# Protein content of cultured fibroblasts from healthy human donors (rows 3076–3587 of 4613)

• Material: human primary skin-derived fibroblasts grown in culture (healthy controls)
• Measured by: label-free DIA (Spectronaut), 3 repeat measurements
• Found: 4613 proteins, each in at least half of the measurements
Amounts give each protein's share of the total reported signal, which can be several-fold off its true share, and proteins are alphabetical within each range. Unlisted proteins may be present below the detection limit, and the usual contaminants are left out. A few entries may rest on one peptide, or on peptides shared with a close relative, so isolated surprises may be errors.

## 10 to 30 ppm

• AAAS
• AACS
• AAMDC
• AAMP
• ABHD16A
• ABI2
• ACOX2
• ACVR1
• ADA
• ADAMTSL1
• ADO
• AEBP1
• AFAP1
• AGO1
• AGO2
• AKT1
• AKT2
• ALDH1A1
• ALG9
• ANKMY2
• ANKRD17
• ANKZF1
• ANTXR2
• AP4M1
• APP
• ARAF
• ARFGAP2
• ARFIP2
• ARL2BP
• ARL6IP4
• ARMC10
• ARMC6
• ARMC8
• ARMH3
• ASAP1
• ATAD1
• ATP11C
• ATXN10
• B3GAT3
• B3GLCT
• BABAM2
• BCCIP
• BCL10
• BICD2
• BID
• BLOC1S1
• BRCC3
• BUD23
• BYSL
• C15orf40
• C4A
• C8orf33
• CACNA2D1
• CANT1
• CARHSP1
• CBX1
• CC2D1A
• CCBE1
• CCDC43
• CCDC88A
• CCDC93
• CD99L2
• CDC16
• CDC23
• CDK9
• CERT1
• CFDP1
• CGGBP1
• CHORDC1
• CHPT1
• CIAO1
• CIAO2B
• CLK4
• CMBL
• CMTR1
• CNOT1
• CNOT9
• COG2
• COG4
• COG7
• COG8
• COMMD10
• COMMD9
• COMP
• COPS7B
• CRELD2
• CRLF3
• CRNKL1
• CRTC1
• CTIF
• CWC27
• CYB5R2
• DARS2
• DCBLD2
• DCTN5
• DCTPP1
• DCUN1D1
• DERA
• DNAAF5
• DNAJC1
• DNAJC2
• DNPH1
• DOCK5
• DOHH
• DOK1
• DYNLL1
• DYNLRB1
• EDIL3
• EHBP1
• EHBP1L1
• EIF2AK4
• EIF2B5
• EIF4EBP1
• EIPR1
• ELP2
• ELP3
• ELP5
• ENO3
• EPHA2
• EPN2
• EPS15
• EPS15L1
• ETFDH
• EXOC8
• EXOSC2
• FAM20B
• FAM234A
• FAS
• FBXL20
• FBXO7
• FCGRT
• FHIP2A
• FHOD1
• FIP1L1
• FKBP15
• FLYWCH2
• FTSJ1
• FUT11
• FXR2
• GABARAPL2
• GALNS
• GALNT1
• GATAD2A
• GGPS1
• GHDC
• GLA
• GLRX5
• GNB2
• GNB4
• GNG2
• GNL2
• GOLGA4
• GOLGA7
• GORASP1
• GPX1
• GSTM5
• HACL1
• HBS1L
• HCCS
• HEATR1
• HGH1
• HIBCH
• HK2
• HLA-A
• HMGA2
• HPCAL1
• HSPA1L
• HTT
• IDI1
• IFT25
• IK
• IKBKB
• IKBKG
• IMP4
• INPP5A
• INPP5K
• IQGAP3
• IRAK4
• IRF2BP1
• IRF2BPL
• IRF3
• ITGAE
• ITSN1
• JAK1
• JUN
• JUND
• KIF2A
• KLHL22
• KRR1
• L3HYPDH
• LANCL2
• LARS2
• LEO1
• LLGL1
• LMBRD2
• LMF1
• LOXL2
• LRCH3
• LRRC40
• LRSAM1
• LSM14A
• LSM8
• LUC7L
• MAN1A1
• MAN1A2
• MAP2K4
• MAX
• MBD2
• MCAM
• MCEE
• MCMBP
• ME3
• MECP2
• MEMO1
• METAP2
• METTL26
• MFF
• MFN1
• MFN2
• MFSD5
• MFSD8
• MICU1
• MIPEP
• MMS19
• MOB2
• MOCOS
• MOCS2
• MON2
• MORF4L1
• MOV10
• MPG
• MRFAP1
• MRPL14
• MRPL20
• MRPL39
• MRPS5
• MRPS6
• MRRF
• MSRB2
• MSTO1
• MTMR2
• MTMR6
• MTOR
• MTR
• MVB12A
• MYD88
• MYO9B
• NAA20
• NAXE
• NCAPG
• NCBP3
• NDUFA7
• NDUFAF4
• NDUFB7
• NFASC
• NFKB1
• NFKBIB
• NIP7
• NMNAT1
• NMT2
• NOLC1
• NOMO1
• NOSIP
• NRF1
• NRP2
• NSA2
• NT5C3A
• NTMT1
• NTPCR
• NUDCD3
• NUDT2
• NUDT9
• NUFIP2
• NUP133
• NUP62
• NUP88
• OCC1
• OCRL
• OPLAH
• OS9
• OSBPL5
• OSBPL9
• OXTR
• PAK4
• PARN
• PBX1
• PCDHGC3
• PCID2
• PDCL3
• PDHX
• PDPR
• PDS5B
• PFN3
• PHLDA3
• PHPT1
• PI4K2A
• PIEZO1
• PIGG
• PIK3R4
• PIP4K2B
• PIP5K1C
• PKN2
• PLEKHA5
• PNKP
• PNPLA8
• POGLUT2
• POLR1G
• POP1
• PPIP5K2
• PPME1
• PPP1R11
• PPP4R3A
• PPP6R3
• PRKD1
• PRP4K
• PRSS23
• PRTFDC1
• PSG5
• PSMB9
• PSMG3
• PTER
• PTGES2
• PTMA
• PTP4A2
• PTPN12
• PTPN13
• PTPN14
• PTPN9
• PUM3
• PUS1
• PUS7
• PWP1
• PXK
• PXN
• PYM1
• QRICH1
• RAB8B
• RABGAP1
• RABGEF1
• RABGGTA
• RABGGTB
• RAD21
• RAF1
• RALGPS2
• RARS2
• RASA3
• RBBP9
• RBM12B
• RBM15
• RBM17
• RBM25
• RBM5
• RBM7
• RBPJ
• RETREG2
• RGS10
• RMND1
• RNF213
• RNMT
• RPA3
• RPAP3
• RPIA
• RPS4Y1
• RRP15
• SAMHD1
• SAP30BP
• SCAF4
• SDC4
• SDSL
• SEC24B
• SELENOK
• SELENOM
• SELENOT
• SERINC1
• SETD3
• SH3D19
• SIAE
• SIN3B
• SKIC3
• SLC16A2
• SLC33A1
• SLC35A4
• SLC35E1
• SLC38A10
• SLC38A2
• SLC39A10
• SLC39A11
• SLIT2
• SMAD3
• SMAP
• SMAP2
• SMARCA1
• SMARCA5
• SMARCC1
• SMARCD2
• SMARCE1
• SMCHD1
• SMPD4
• SMTN
• SNAP29
• SNX33
• SNX7
• SP100
• SPAG7
• SPECC1L
• SRGAP1
• SRPK1
• SRPK2
• SRRM1
• SSH1
• SSU72
• STK3
• STK39
• STRN4
• STX16
• STX18
• STXBP5
• SUMO2
• SUPV3L1
• SURF1
• SURF6
• TAF15
• TBC1D10B
• TBC1D13
• TBC1D2B
• TBCEL
• TBK1
• TBL3
• TENM3
• TERF2IP
• THOC1
• THOC2
• THOC6
• THTPA
• TIMM21
• TIMM22
• TIMM9
• TJP2
• TMEM115
• TMEM245
• TMEM30A
• TMEM41B
• TMEM59
• TMF1
• TNPO2
• TOM1L2
• TOMM20
• TOMM22
• TP53RK
• TRAPPC11
• TRAPPC4
• TRIM21
• TRIM22
• TRIP11
• TRIP12
• TSR1
• TTC12
• TUBGCP2
• TUBGCP3
• UAP1L1
• UBA5
• UBA7
• UBAC2
• UBE2L6
• UBE4A
• UBQLN2
• UBR7
• UBXN7
• UGGT2
• USE1
• USP15
• USP24
• USP39
• USP8
• UTP15
• UTP18
• UTP4
• VAC14
• VANGL1
• VMP1
• VPS16
• VPS26C
• VPS39
• VPS45
• VPS52
• VRK1
• VTI1A
• WASH6P
• WASHC3
• WDR11
• WDR12
• WDR3
• WDR36
• WDR44
• WDR46
• WDR74
• WDR82
• WNT5B
• XPC
• XPO4
• XPO7
• XXYLT1
• YARS2
• ZC3H14
• ZC3H15
• ZC3H7A
• ZC3H7B
• ZCCHC8
• ZNF512
• ZNF598
• ZPR1
• ZW10